Caenorhabditis elegans CELE_F25H2.4 (MPN domain-containing protein)

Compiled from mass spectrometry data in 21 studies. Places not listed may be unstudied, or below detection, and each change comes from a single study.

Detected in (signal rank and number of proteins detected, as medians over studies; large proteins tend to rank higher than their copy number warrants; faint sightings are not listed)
whole body  no. 1200 of 5100 (4 studies, 850 to 2000)
whole animal  no. 1500 of 5000 (3 studies, 1400 to 1700)
intestine  no. 1000 of 2100 (1 study)
young adult  no. 1600 of 4900 (3 studies, 620 to 2700)
whole organism  no. 1500 of 4100 (6 studies, 800 to 1900)
larva  no. 1500 of 3300 (1 study)
gonad  no. 1400 of 2500 (1 study)
embryo  no. 1200 of 1900 (1 study)
dauer larva  no. 1700 of 3100 (1 study)
adult worm  no. 1400 of 2100 (1 study)

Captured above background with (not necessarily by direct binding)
streptavidin pull-downs from Caenorhabditis elegans worms | UFD-3 TurboID pull-down vs no TurboID control | quantified only in UFD-3 TurboID (n=3)
antiserum co-immunoprecipitations from lysate of mixed-stage Caenorhabditis elegans worms | Sip1 pull-down vs pre-immune serum control, at 37 °C | quantified only in Sip1 37 °C (n=3)

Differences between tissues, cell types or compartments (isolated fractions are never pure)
Caenorhabditis elegans | gonad vs intestine, single-worm tissue | 2-fold lower (n=6)
Caenorhabditis elegans | gonad vs intestine, tissue pooled from five worms | 1.8-fold lower (n=4)
Caenorhabditis elegans | gonad vs intestine | 2-fold lower (n=3)